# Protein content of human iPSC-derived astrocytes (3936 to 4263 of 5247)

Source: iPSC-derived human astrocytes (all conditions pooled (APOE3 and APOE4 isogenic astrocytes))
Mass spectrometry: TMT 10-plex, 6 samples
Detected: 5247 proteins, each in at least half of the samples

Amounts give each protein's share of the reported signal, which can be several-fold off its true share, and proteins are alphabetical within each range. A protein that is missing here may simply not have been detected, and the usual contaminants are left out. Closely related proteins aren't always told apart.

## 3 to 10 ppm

| Gene | Protein name |
| --- | --- |
| AAMDC | Mth938 domain-containing protein |
| AARSD1 | Alanyl-tRNA editing protein Aarsd1 |
| ABCA8 | ABC-type organic anion transporter ABCA8 |
| ABCC10 | ATP-binding cassette sub-family C member 10 |
| ABRACL | Costars family protein ABRACL |
| ADAM10 | Disintegrin and metalloproteinase domain-containing protein 10 |
| ADCY2 | Adenylate cyclase type 2 |
| ADGRG1 | Adhesion G-protein coupled receptor G1 |
| ADGRL3 | Adhesion G protein-coupled receptor L3 |
| AFG1L | AFG1-like ATPase |
| AFG2A | ATPase family gene 2 protein homolog A |
| AGT | Angiotensinogen |
| ALDH1L2 | Mitochondrial 10-formyltetrahydrofolate dehydrogenase |
| AMACR | Alpha-methylacyl-CoA racemase |
| ANKRD46 | Ankyrin repeat domain-containing protein 46 |
| AP5B1 | AP-5 complex subunit beta-1 |
| APH1A | Gamma-secretase subunit APH-1A |
| APLP1 | Amyloid beta precursor like protein 1 |
| ARHGEF40 | Rho guanine nucleotide exchange factor 40 |
| ARMC9 | LisH domain-containing protein ARMC9 |
| ARMT1 | Damage-control phosphatase ARMT1 |
| ASAP3 | Arf-GAP with SH3 domain, ANK repeat and PH domain-containing protein 3 |
| ASB9 | Ankyrin repeat and SOCS box protein 9 |
| ASL | Argininosuccinate lyase |
| ATF7IP | Activating transcription factor 7-interacting protein 1 |
| BAK1 | Bcl-2 homologous antagonist/killer |
| BIRC6 | Dual E2 ubiquitin-conjugating enzyme/E3 ubiquitin-protein ligase BIRC6 |
| BMP2K | BMP-2-inducible protein kinase |
| BORCS5 | BLOC-1-related complex subunit 5 |
| BRCC3 | Lys-63-specific deubiquitinase BRCC36 |
| BRD2 | Bromodomain-containing protein 2 |
| BRK1 | Protein BRICK1 |
| BST1 | ADP-ribosyl cyclase/cyclic ADP-ribose hydrolase 2 |
| C1orf198 | Uncharacterized protein C1orf198 |
| CACHD1 | VWFA and cache domain-containing protein 1 |
| CC2D1B | Coiled-coil and C2 domain-containing protein 1B |
| CCDC86 | Coiled-coil domain-containing protein 86 |
| CCS | Copper chaperone for superoxide dismutase |
| CDK1 | Cyclin-dependent kinase 1 |
| CDK13 | Cyclin-dependent kinase 13 |
| CENPC | Centromere protein C |
| CEP170 | Centrosomal protein of 170 kDa |
| CEP250 | Centrosome-associated protein CEP250 |
| CHMP5 | Charged multivesicular body protein 5 |
| CIZ1 | Cip1-interacting zinc finger protein |
| CLNS1A | Methylosome subunit pICln |
| CLPTM1L | Lipid scramblase CLPTM1L |
| CNNM4 | Metal transporter CNNM4 |
| CNOT7 | CCR4-NOT transcription complex subunit 7 |
| COG2 | Conserved oligomeric Golgi complex subunit 2 |
| COG4 | Conserved oligomeric Golgi complex subunit 4 |
| COMMD10 | COMM domain-containing protein 10 |
| COX15 | Heme A synthase COX15 |
| CRIM1 | Cysteine-rich motor neuron 1 protein |
| CRNKL1 | Crooked neck-like protein 1 |
| CRYZL1 | Quinone oxidoreductase-like protein 1 |
| CSNK1G1 | Casein kinase I isoform gamma-1 |
| CTSO | Cathepsin O |
| CUL1 | Cullin-1 |
| CWF19L1 | CWF19-like protein 1 |
| DAB2IP/RASAL2/SYNGAP1 | Disabled homolog 2-interacting protein |
| DCAF1 | DDB1- and CUL4-associated factor 1 |
| DCPS | m7GpppX diphosphatase |
| DCTN6 | Dynactin subunit 6 |
| DDR2 | Discoidin domain-containing receptor 2 |
| DDX10 | Probable ATP-dependent RNA helicase DDX10 |
| DIP2C | Disco-interacting protein 2 homolog C |
| DLGAP4 | Disks large-associated protein 4 |
| DMXL2 | DmX-like protein 2 |
| DNAAF5 | Dynein axonemal assembly factor 5 |
| DNAJB12 | DnaJ homolog subfamily B member 12 |
| DNAJC2 | DnaJ homolog subfamily C member 2 |
| DNMT3A | DNA (cytosine-5)-methyltransferase 3A |
| DOCK6 | Dedicator of cytokinesis protein 6 |
| EDC3 | Enhancer of mRNA-decapping protein 3 |
| EFR3A | Protein EFR3 homolog A |
| EFR3B | Protein EFR3 homolog B |
| EIF1B | Eukaryotic translation initiation factor 1b |
| EIF2B3 | Translation initiation factor eIF2B subunit gamma |
| ELOA | Elongin-A |
| ELP4 | Elongator complex protein 4 |
| EMG1 | Ribosomal RNA small subunit methyltransferase NEP1 |
| EML4 | Echinoderm microtubule-associated protein-like 4 |
| ENTPD6 | Ectonucleoside triphosphate diphosphohydrolase 6 |
| ERAL1 | GTPase Era, mitochondrial |
| ERCC3 | General transcription and DNA repair factor IIH helicase/translocase subunit XPB |
| EXOSC4 | Exosome complex component RRP41 |
| EXTL3 | Exostosin-like 3 |
| FAAH | Fatty-acid amide hydrolase 1 |
| FADD | FAS-associated death domain protein |
| FADS3 | Fatty acid desaturase 3 |
| FBLIM1 | Filamin-binding LIM protein 1 |
| FBXL2 | F-box/LRR-repeat protein 2 |
| FDX1 | Adrenodoxin, mitochondrial |
| FEZ1 | Fasciculation and elongation protein zeta-1 |
| FEZ2 | Fasciculation and elongation protein zeta-2 |
| FGF2 | Fibroblast growth factor 2 |
| FGFBP3 | Fibroblast growth factor-binding protein 3 |
| FHL3 | Four and a half LIM domains protein 3 |
| FNBP1 | Formin-binding protein 1 |
| FNBP1L | Formin-binding protein 1-like |
| FNBP4 | Formin-binding protein 4 |
| FOSL2 | Fos-related antigen 2 |
| FRG1 | Protein FRG1 |
| FSD1 | Fibronectin type III and SPRY domain-containing protein 1 |
| FUT8 | Alpha-(1,6)-fucosyltransferase |
| GALE | UDP-glucose 4-epimerase |
| GAS6 | Growth arrest-specific protein 6 |
| GBE1 | 1,4-alpha-glucan-branching enzyme |
| GBP2 | Guanylate-binding protein 2 |
| GEMIN4 | Gem-associated protein 4 |
| GGT5 | Glutathione hydrolase 5 proenzyme |
| GIPC2 | PDZ domain-containing protein GIPC2 |
| GLB1L2 | Beta-galactosidase-1-like protein 2 |
| GLUL | Glutamine synthetase |
| GMDS | GDP-mannose 4,6 dehydratase |
| GOLGA7 | Golgin subfamily A member 7 |
| GPAM | Glycerol-3-phosphate acyltransferase 1, mitochondrial |
| GPAT4 | Glycerol-3-phosphate acyltransferase 4 |
| GPATCH8 | G patch domain-containing protein 8 |
| GTF2A1 | Transcription initiation factor IIA subunit 1 |
| GXYLT1 | Glucoside xylosyltransferase 1 |
| HABP4 | Intracellular hyaluronan-binding protein 4 |
| HAUS3 | HAUS augmin-like complex subunit 3 |
| HEPACAM | Hepatic and glial cell adhesion molecule |
| HMG20A | High mobility group protein 20A |
| HMGB2 | High mobility group protein B2 |
| HSCB | Iron-sulfur cluster co-chaperone protein HscB |
| IGSF8 | Immunoglobulin superfamily member 8 |
| IKBKG | NF-kappa-B essential modulator |
| IQGAP3 | Ras GTPase-activating-like protein IQGAP3 |
| ITCH | E3 ubiquitin-protein ligase Itchy homolog |
| JPT1 | Jupiter microtubule associated homolog 1 |
| KCNAB2 | Voltage-gated potassium channel subunit beta-2 |
| KCND3 | A-type voltage-gated potassium channel KCND3 |
| KDELR2 | ER lumen protein-retaining receptor 2 |
| KDM5B | Lysine-specific demethylase 5B |
| KIF1A | Kinesin-like protein KIF1A |
| KIF5A | Kinesin heavy chain isoform 5A |
| KIFBP | KIF-binding protein |
| KMT2D | Histone-lysine N-methyltransferase 2D |
| LAMA4 | Laminin subunit alpha-4 |
| LAMTOR4 | Ragulator complex protein LAMTOR4 |
| LANCL1 | Glutathione S-transferase LANCL1 |
| LARP4B | La-related protein 4B |
| LDHA | L-lactate dehydrogenase A chain |
| LDLR | Low-density lipoprotein receptor |
| LONP2 | Lon protease homolog 2, peroxisomal |
| LSM3 | U6 snRNA-associated Sm-like protein LSm3 |
| LYPLAL1 | Lysophospholipase-like protein 1 |
| LZTS2 | Leucine zipper putative tumor suppressor 2 |
| MAGI1 | Membrane-associated guanylate kinase, WW and PDZ domain-containing protein 1 |
| MCUR1 | Mitochondrial calcium uniporter regulator 1 |
| MED16 | Mediator of RNA polymerase II transcription subunit 16 |
| MEN1 | Menin |
| METTL13 | eEF1A lysine and N-terminal methyltransferase |
| METTL15 | 12S rRNA N(4)-cytidine methyltransferase METTL15 |
| METTL3 | N(6)-adenosine-methyltransferase catalytic subunit METTL3 |
| MFSD1 | Lysosomal dipeptide transporter MFSD1 |
| MIOS | GATOR2 complex protein MIOS |
| MIS12 | Protein MIS12 homolog |
| MORF4L1 | Mortality factor 4-like protein 1 |
| MPZL1 | Myelin protein zero-like protein 1 |
| MRPL18 | Large ribosomal subunit protein uL18m |
| MRS2 | Magnesium transporter MRS2 homolog, mitochondrial |
| MT-CO1 | Cytochrome c oxidase subunit 1 |
| MT-ND1 | NADH-ubiquinone oxidoreductase chain 1 |
| MTAP | S-methyl-5'-thioadenosine phosphorylase |
| MYADM | Myeloid-associated differentiation marker |
| MYO5C | Unconventional myosin-Vc |
| NDUFB9 | NADH dehydrogenase [ubiquinone] 1 beta subcomplex subunit 9 |
| NEK7 | Serine/threonine-protein kinase Nek7 |
| NEK9 | Serine/threonine-protein kinase Nek9 |
| NISCH | Nischarin |
| NLGN2 | Neuroligin-2 |
| NLRP3 | NACHT, LRR and PYD domains-containing protein 3 |
| NOL10 | Nucleolar protein 10 |
| NOL7 | U3 small nucleolar RNA-associated protein NOL7 |
| NOP9 | Nucleolar protein 9 |
| NR2F2 | COUP transcription factor 2 |
| NSD2 | Histone-lysine N-methyltransferase NSD2 |
| NTN3 | Netrin-3 |
| NUB1 | NEDD8 ultimate buster 1 |
| NUDCD3 | NudC domain-containing protein 3 |
| NUDT19 | Acyl-coenzyme A diphosphatase NUDT19 |
| NUDT9 | ADP-ribose pyrophosphatase, mitochondrial |
| NUFIP2 | FMR1-interacting protein NUFIP2 |
| NUMB | Protein numb homolog |
| OLFML2A | Olfactomedin-like protein 2A |
| OMA1 | Metalloendopeptidase OMA1, mitochondrial |
| OSBPL6 | Oxysterol-binding protein-related protein 6 |
| OSBPL9 | Oxysterol-binding protein-related protein 9 |
| OSTM1 | Osteopetrosis-associated transmembrane protein 1 |
| OTUD6B | Deubiquitinase OTUD6B |
| OVCA2 | Esterase OVCA2 |
| PACS1 | Phosphofurin acidic cluster sorting protein 1 |
| PACSIN3 | Protein kinase C and casein kinase substrate in neurons protein 3 |
| PAPOLA | Poly(A) polymerase alpha |
| PCDHGB6 | Protocadherin gamma-B6 |
| PCK2 | Phosphoenolpyruvate carboxykinase [GTP], mitochondrial |
| PCSK5 | Proprotein convertase subtilisin/kexin type 5 |
| PDK1 | [Pyruvate dehydrogenase (acetyl-transferring)] kinase isozyme 1, mitochondrial |
| PEX10 | Peroxisome biogenesis factor 10 |
| PEX26 | Peroxisome assembly protein 26 |
| PFAS | Phosphoribosylformylglycinamidine synthase |
| PHF20L1 | PHD finger protein 20-like protein 1 |
| PHKB | Phosphorylase b kinase regulatory subunit beta |
| PHYH | Phytanoyl-CoA dioxygenase, peroxisomal |
| PI4KB | Phosphatidylinositol 4-kinase beta |
| PIAS2 | E3 SUMO-protein ligase PIAS2 |
| PIR | Pirin |
| PITPNM1 | Membrane-associated phosphatidylinositol transfer protein 1 |
| PKN2 | Serine/threonine-protein kinase N2 |
| PLXNA3 | Plexin-A3 |
| PNO1 | RNA-binding protein PNO1 |
| PNPLA4 | Patatin-like phospholipase domain-containing protein 4 |
| PNPO | Pyridoxine-5'-phosphate oxidase |
| POLR1B | DNA-directed RNA polymerase I subunit RPA2 |
| POLR2J/POLR2J2/POLR2J3 | DNA-directed RNA polymerase II subunit RPB11-a |
| POLRMT | DNA-directed RNA polymerase, mitochondrial |
| POM121C/POM121/POMZP3 | Nuclear envelope pore membrane protein POM 121C |
| POMT2 | Protein O-mannosyl-transferase 2 |
| PPCS | Phosphopantothenate--cysteine ligase |
| PPM1A | Protein phosphatase 1A |
| PPP4R1 | Serine/threonine-protein phosphatase 4 regulatory subunit 1 |
| PPP4R2 | Serine/threonine-protein phosphatase 4 regulatory subunit 2 |
| PPP6R1 | Serine/threonine-protein phosphatase 6 regulatory subunit 1 |
| PRKD1 | Serine/threonine-protein kinase D1 |
| PRNP | Major prion protein |
| PSMD9 | 26S proteasome non-ATPase regulatory subunit 9 |
| PTBP2 | Polypyrimidine tract-binding protein 2 |
| PTCD1 | Pentatricopeptide repeat-containing protein 1, mitochondrial |
| PTGDS | Prostaglandin-H2 D-isomerase |
| PTMA | Prothymosin alpha |
| PTPRS | Receptor-type tyrosine-protein phosphatase S |
| PYROXD2 | Pyridine nucleotide-disulfide oxidoreductase domain-containing protein 2 |
| Q6ZSR9 | Uncharacterized protein FLJ45252 |
| QSOX1 | Sulfhydryl oxidase 1 |
| QSOX2 | Sulfhydryl oxidase 2 |
| RANBP3 | Ran-binding protein 3 |
| RAPGEF2 | Rap guanine nucleotide exchange factor 2 |
| RAPH1 | Ras-associated and pleckstrin homology domains-containing protein 1 |
| RASA1 | Ras GTPase-activating protein 1 |
| RASA3 | Ras GTPase-activating protein 3 |
| RB1CC1 | RB1-inducible coiled-coil protein 1 |
| RBBP6 | E3 ubiquitin-protein ligase RBBP6 |
| RBM19 | Probable RNA-binding protein 19 |
| RBM22 | Pre-mRNA-splicing factor RBM22 |
| RBM3 | RNA-binding protein 3 |
| RBPMS | RNA-binding protein with multiple splicing |
| RCOR1/RCOR3 | REST corepressor 1 |
| RELCH | RAB11-binding protein RELCH |
| RETREG1 | Reticulophagy regulator 1 |
| RFX2 | DNA-binding protein RFX2 |
| RICTOR | Rapamycin-insensitive companion of mTOR |
| RNF114 | E3 ubiquitin-protein ligase RNF114 |
| ROCK1 | Rho-associated protein kinase 1 |
| RPUSD4 | Pseudouridylate synthase RPUSD4, mitochondrial |
| RRAGB/RRAGA | Ras-related GTP-binding protein B |
| RTL8C/RTL8B | Retrotransposon Gag-like protein 8C |
| SALL1/SALL3 | Sal-like protein 1 |
| SAP30BP | SAP30-binding protein |
| SBF1 | Myotubularin-related protein 5 |
| SCAF1 | Splicing factor, arginine/serine-rich 19 |
| SCAF11 | Protein SCAF11 |
| SERINC1 | Serine incorporator 1 |
| SESN3 | Sestrin-3 |
| SFT2D3 | Vesicle transport protein SFT2C |
| SGF29 | SAGA-associated factor 29 |
| SLC25A18 | Mitochondrial glutamate carrier 2 |
| SLC29A2 | Equilibrative nucleoside transporter 2 |
| SLC39A14 | Metal cation symporter ZIP14 |
| SLC39A7 | Zinc transporter SLC39A7 |
| SMAD2/SMAD3/SMAD9 | Mothers against decapentaplegic homolog 2 |
| SMAP | Small acidic protein |
| SMNDC1 | Survival of motor neuron-related-splicing factor 30 |
| SMYD5 | Protein-lysine N-trimethyltransferase SMYD5 |
| SNX17 | Sorting nexin-17 |
| SORBS3 | Vinexin |
| SPIN1/SPIN3 | Spindlin-1 |
| SPOUT1 | 28S rRNA (uridine-N(3))-methyltransferase |
| STAG1 | Cohesin subunit SA-1 |
| STAMBP | STAM-binding protein |
| SYNPO2 | Synaptopodin-2 |
| SYT1 | Synaptotagmin-1 |
| TANC1 | Protein TANC1 |
| TASOR | Protein TASOR |
| TBC1D10B | TBC1 domain family member 10B |
| TBC1D20 | TBC1 domain family member 20 |
| TCEAL3/TCEAL5/TCEAL6 | Transcription elongation factor A protein-like 3 |
| TERF2 | Telomeric repeat-binding factor 2 |
| THEM4 | Acyl-coenzyme A thioesterase THEM4 |
| THUMPD3 | tRNA (guanine(6)-N(2))-methyltransferase THUMP3 |
| TIPRL | TIP41-like protein |
| TMEM131 | Transmembrane protein 131 |
| TMEM167A | Protein kish-A |
| TMEM259 | Membralin |
| TOR3A | Torsin-3A |
| TP53RK | EKC/KEOPS complex subunit TP53RK |
| TPRKB | EKC/KEOPS complex subunit TPRKB |
| TPST1 | Protein-tyrosine sulfotransferase 1 |
| TRIM26 | Tripartite motif-containing protein 26 |
| UAP1 | UDP-N-acetylhexosamine pyrophosphorylase |
| UBE2O | (E3-independent) E2 ubiquitin-conjugating enzyme |
| UBE3C | Ubiquitin-protein ligase E3C |
| UBXN1 | UBX domain-containing protein 1 |
| UEVLD | Ubiquitin-conjugating enzyme E2 variant 3 |
| UNC119B | Protein unc-119 homolog B |
| UNK | RING finger protein unkempt homolog |
| UPF2 | Regulator of nonsense transcripts 2 |
| UPF3B | Regulator of nonsense transcripts 3B |
| URB1 | Nucleolar pre-ribosomal-associated protein 1 |
| USP33 | Ubiquitin carboxyl-terminal hydrolase 33 |
| UTP4 | U3 small nucleolar RNA-associated protein 4 homolog |
| VEZT | Vezatin |
| VPS52 | Vacuolar protein sorting-associated protein 52 homolog |
| VPS53 | Vacuolar protein sorting-associated protein 53 homolog |
| VTI1A | Vesicle transport through interaction with t-SNAREs homolog 1A |
| WBP2 | WW domain-binding protein 2 |
| WDR77 | Methylosome protein WDR77 |
| WDR82 | WD repeat-containing protein 82 |
| WIZ | Protein Wiz |
| XIAP | E3 ubiquitin-protein ligase XIAP |
| ZC2HC1A | Zinc finger C2HC domain-containing protein 1A |
| ZC4H2 | Zinc finger C4H2 domain-containing protein |
| ZCCHC17 | Zinc finger CCHC domain-containing protein 17 |
| ZFYVE16 | Zinc finger FYVE domain-containing protein 16 |
| ZNF318 | Zinc finger protein 318 |